== PF3D7_1340800 Mitochondrial pyruvate carrier, Plasmodium falciparum ==

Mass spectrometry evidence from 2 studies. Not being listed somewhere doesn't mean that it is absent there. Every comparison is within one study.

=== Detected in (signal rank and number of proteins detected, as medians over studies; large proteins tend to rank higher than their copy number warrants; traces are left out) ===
- cultured cells  #820 of 4200 (1 study)
- gametocytes  #2200 of 4300 (1 study)

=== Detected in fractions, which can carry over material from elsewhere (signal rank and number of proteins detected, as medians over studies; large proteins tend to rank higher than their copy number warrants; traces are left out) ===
- gametocytes, 45-60% sucrose fraction  #170 of 1700 (1 study)
- gametocytes, 35-45% sucrose fraction  #170 of 1700 (1 study)

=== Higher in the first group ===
- DPL deletion vs wild type, day 6 [Plasmodium falciparum IGP2 gametocytes in cultured human red blood cells]: 1.6-fold (n=4)

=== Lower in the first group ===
- GID1 knockout vs wild type [Plasmodium falciparum parasites in cultured human red blood cells, whole cell lysate]: 1.6-fold (n=5)
- GID2 knockout vs wild type [Plasmodium falciparum parasites in cultured human red blood cells, whole cell lysate]: 1.7-fold (n=5)